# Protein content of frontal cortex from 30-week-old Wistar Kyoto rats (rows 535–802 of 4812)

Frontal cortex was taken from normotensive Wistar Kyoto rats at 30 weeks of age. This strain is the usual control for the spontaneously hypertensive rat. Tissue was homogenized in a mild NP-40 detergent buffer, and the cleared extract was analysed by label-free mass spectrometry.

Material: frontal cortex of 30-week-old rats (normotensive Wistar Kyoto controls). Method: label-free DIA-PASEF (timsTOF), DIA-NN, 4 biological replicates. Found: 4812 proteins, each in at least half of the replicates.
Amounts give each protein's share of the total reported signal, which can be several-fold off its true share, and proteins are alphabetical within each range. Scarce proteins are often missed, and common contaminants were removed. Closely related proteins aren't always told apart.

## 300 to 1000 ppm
- Acot7
- Acsl6
- Actn4
- Actr1b
- Ahnak
- Aldh5a1
- Aldh6a1
- Anp32a
- Ap1b1
- Ap3s1
- Arl6ip5
- Arl8b
- Atp2b3
- Atp5me
- Atp5mk
- Basp1
- Bsn
- Camk2g
- Cap2
- Caskin1
- Cbs
- Cct2
- Cct3
- Cd47
- Coasy
- Coq9
- Coro1a
- Cracdl
- Crk
- Cspg5
- Dbnl
- Dclk1
- Dctn1
- Ddx3y
- Dlg4
- Dnajc5
- Dnm3
- Dnpep
- Dpp10
- Eef2
- Eloc
- Epb41l1
- Epdr1
- Eprs1
- Fkbp3
- Fth1
- Ganab
- Gdap1l1
- Gdi2
- Get3
- Gpr158
- Grb2
- Grm2
- Gstm5
- H1-4
- Hadha
- Hgs
- Hmgb1
- Hnrnpul1
- Hpcal4
- Iars2
- Impa1
- Ina
- Kcna2
- Kras
- Lancl1
- Lgals1
- Lsamp
- Lypla2
- Macf1
- Madd
- Map2k4
- Mapre2
- Mapre3
- Me3
- Mt-co2
- Nans
- Nap1l4
- Ncald
- Ncam2
- Nckap1
- Ndufa5
- Ndufb4
- Ndufb5
- Ndufv2
- Nefm
- Ntm
- Ogdhl
- Ola1
- Oscp1
- Pacs1
- Pafah1b2
- Pak1
- Pepd
- Pex5l
- Phb1
- Pithd1
- Ppid
- Ppm1a
- Ppp3r1
- Prkar2a
- Prrt2
- Psma5
- Psmb1
- Ptpn11
- Ptprz1
- Rab2b
- Rab39a
- Rab5a
- Rab7a
- Rap1a
- Rap1b
- Rcn2
- Rpl29
- Rpl3
- Rpl7a
- Rps12
- Rps19
- Rps6
- Rtn4
- Sars1
- Scai
- Scamp1
- Scamp5
- Scp2
- Sfxn3
- Sfxn5
- Sh3bgrl3
- Slc12a5
- Sparcl1
- Syt3
- Tagln
- Tf
- Tmed10
- Tpp1
- Tpp2
- Trappc3
- Tst
- Txn
- Txndc12
- Ube2i
- Ube2v2
- Usp5
- Vps29
- Vps35

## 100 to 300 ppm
- AABR07025010.1
- Abhd11
- Acat1
- Acta1
- Actn1
- Actr1a
- Ahsa1
- Akap2
- Alcam
- Aldh7a1
- Anxa11
- Anxa3
- Ap3m2
- Aqp4
- Armc1
- Atl1
- Auh
- C1qbp
- Cask
- Cd9
- Cdc42
- Cox6a1
- Cplx2
- Csnk2a1
- Cyb5a
- Cyrib
- Dctn3
- Dlg1
- Dstn
- Eci1
- Eif4a1
- Eif4e
- Epn1
- Fabp7
- Fam162a
- Farsa
- Fus
- Gabrb1
- Gars1
- Gclc
- Gnaq
- Gpd1l1
- Gprin1
- Gpx1
- Hint2
- Hras
- Hsd17b10
- Hspa4l
- Idh1
- Igsf8
- Impact
- Iqsec1
- Itgav
- Kctd16
- Letm1
- LOC103692210
- Mgll
- Mrc1
- Nars1
- Ndrg4
- Ndufa10
- Ndufa12
- Ndufa6
- Ndufa9
- Ndufb7
- Ndufs6l1
- Nudt3
- Ociad1
- Ogt
- Palm
- Pdhx
- Pdia6
- Pfas
- Pgd
- Pgp
- Phactr1
- Phb2
- Plpbp
- Pnpo
- Ppp1r7
- Ppp3cb
- Prkca
- Psma4
- Psmc5
- Psmd11
- Psmd13
- Psmd3
- Psmd4
- Psme1
- Pygm
- Rab18
- Ranbp1
- Rap1gds1
- Rars1
- Rhog
- Rida
- Rock2
- Rpl13
- Rpl17
- Rpl21
- Rpl22
- Rps10
- Rps18
- Rpsa
- Sacs
- Sfxn1
- Sh3gl1
- Slc2a3
- Slc6a11
- Srcin1
- Sugt1
- Syn3
- Synj2bp
- Thop1
- Tmsb4x
- Tmx3
- Ube2d2
- Ube2l3
- Ube2m
- Ugp2
- Vars1
- Vcan
- Wdr37